**NADH dehydrogenase [ubiquinone] iron-sulfur protein 6, mitochondrial (LOC100912599) in Rattus norvegicus [D3ZCZ9]**

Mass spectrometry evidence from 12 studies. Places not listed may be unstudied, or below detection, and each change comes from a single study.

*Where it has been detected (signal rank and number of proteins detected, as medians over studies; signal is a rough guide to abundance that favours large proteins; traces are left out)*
* heart left ventricle  rank 620 of 3300 (2 studies, 600 to 620)
* cardiomyocytes  rank 960 of 5500 (1 study)
* thymus  rank 1300 of 3800 (1 study)
* colon  rank 1100 of 1800 (1 study)
* spermatocytes  rank 1800 of 4300 (1 study)
* spermatids  rank 2100 of 4200 (1 study)
* PC12 cells  rank 1900 of 3600 (1 study)
* neurointermediate lobe of pituitary  rank 3000 of 7000 (1 study)
* primitive heart tube  rank 3200 of 7100 (1 study)
* Sertoli cells  rank 2800 of 4400 (1 study)
* heart primordium  rank 4100 of 7200 (1 study)

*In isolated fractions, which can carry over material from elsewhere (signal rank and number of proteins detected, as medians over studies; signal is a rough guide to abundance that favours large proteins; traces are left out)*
* right ventricle, mitochondria  rank 140 of 2500 (1 study)
* kidney, mitochondria  rank 150 of 810 (1 study)
* L6 myoblasts, membranes  rank 580 of 6200 (1 study)